**LTF Uncharacterized protein in Canis lupus**

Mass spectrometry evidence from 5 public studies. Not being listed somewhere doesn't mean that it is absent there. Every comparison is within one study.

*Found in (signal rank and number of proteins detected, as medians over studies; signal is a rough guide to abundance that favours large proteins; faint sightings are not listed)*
mammary tumor | no. 35 of 2000 (1 study)
mammary gland stroma | no. 110 of 160 (1 study)

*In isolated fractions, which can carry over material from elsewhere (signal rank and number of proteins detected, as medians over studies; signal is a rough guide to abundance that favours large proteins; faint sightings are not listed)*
blood serum, depleted of abundant proteins | no. 100 of 370 (1 study)
distal colon, mucus | no. 650 of 3600 (1 study)
cecum, mucus | no. 760 of 2700 (1 study)

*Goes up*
complicated babesiosis vs healthy [serum of domestic dogs]: 1.5× (n=14)